## Heterogeneous nuclear ribonucleoprotein M (HNRNPM), Bos taurus [A0A3Q1MJD5]

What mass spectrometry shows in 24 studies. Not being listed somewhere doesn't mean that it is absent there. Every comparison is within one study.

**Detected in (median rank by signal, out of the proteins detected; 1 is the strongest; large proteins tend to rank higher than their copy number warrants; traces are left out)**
MDBK cells — no. 29 of 3100 (1 study)
MDBK cells (Bos taurus with Caprine alphaherpesvirus 1) — no. 33 of 3100 (1 study)
rumen epithelium — no. 56 of 3000 (1 study)
anterior pituitary — no. 84 of 3800 (1 study)
kidney — no. 110 of 5200 (1 study)
blastocyst — no. 84 of 2200 (2 studies, 57 to 110)
arcuate nucleus — no. 120 of 4300 (1 study)
granulosa cells — no. 140 of 4100 (1 study)
endometrial epithelial cells — no. 100 of 1700 (1 study)
testis — no. 210 of 4400 (1 study)
oocytes — no. 79 of 560 (1 study)
myoblasts — no. 240 of 4800 (1 study)
peripheral blood lymphocytes — no. 180 of 1900 (1 study)
cumulus cells — no. 230 of 2100 (1 study)
corpus luteum — no. 210 of 1700 (1 study)
embryo — no. 680 of 1700 (1 study)
cerebral cortex — no. 720 of 1200 (1 study)
submandibular gland — no. 1300 of 3100 (1 study)

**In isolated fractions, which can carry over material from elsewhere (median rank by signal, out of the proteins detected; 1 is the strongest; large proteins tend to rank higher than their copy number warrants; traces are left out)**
endometrium, decellularized extracellular matrix — no. 45 of 1900 (1 study)
oviduct, decellularized extracellular matrix — no. 150 of 2500 (1 study)
ovarian medulla, decellularized extracellular matrix — no. 160 of 2200 (1 study)
ovarian cortex, decellularized extracellular matrix — no. 160 of 1900 (1 study)
BL20 cells, extracellular vesicles (Bos taurus with Theileria annulata) — no. 170 of 810 (1 study)
uterine fluid, extracellular vesicles — no. 470 of 1600 (2 studies, 310 to 620)
rod outer segments, membranes — no. 780 of 2900 (1 study)
heart, mitochondria — no. 980 of 3500 (1 study)

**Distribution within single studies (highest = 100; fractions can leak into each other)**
blastocyst 100, 8-12 cell embryo 5, 4-6 cell embryo 5
endometrium decellularized extracellular matrix 100, oviduct decellularized extracellular matrix 37, ovarian medulla decellularized extracellular matrix 31, ovarian cortex decellularized extracellular matrix 28

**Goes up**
pools of 4 in vivo-developed embryos from Holstein donor cows; blastocyst vs 8-12 cell stage: 14× (n=4)

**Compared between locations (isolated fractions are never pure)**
Bos taurus decellularized extracellular matrix; endometrium vs oviduct: 2.5× higher (n=10)